**Oryza sativa glutathione transferase (LOC_Os03g04220)**

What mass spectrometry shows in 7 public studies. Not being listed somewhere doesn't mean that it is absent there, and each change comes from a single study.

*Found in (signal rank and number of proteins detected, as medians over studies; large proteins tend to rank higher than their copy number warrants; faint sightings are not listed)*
shoot (Oryza sativa with Rhizoctonia solani) — #65 of 4300 (1 study)
shoot — #74 of 4300 (1 study)
leaf — #160 of 4500 (4 studies, 120 to 4100)
leaf (Oryza sativa with Magnaporthe oryzae) — #270 of 2300 (1 study)
leaf (Oryza sativa with Schizotetranychus oryzae) — #140 of 510 (1 study)
anther — #1100 of 2000 (1 study)
seedling — #1600 of 4200 (1 study)

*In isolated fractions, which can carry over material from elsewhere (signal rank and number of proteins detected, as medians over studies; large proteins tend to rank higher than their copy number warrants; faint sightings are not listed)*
shoot, extracellular vesicles — #760 of 3900 (1 study)
shoot, extracellular vesicles (Oryza sativa with Rhizoctonia solani) — #910 of 3300 (1 study)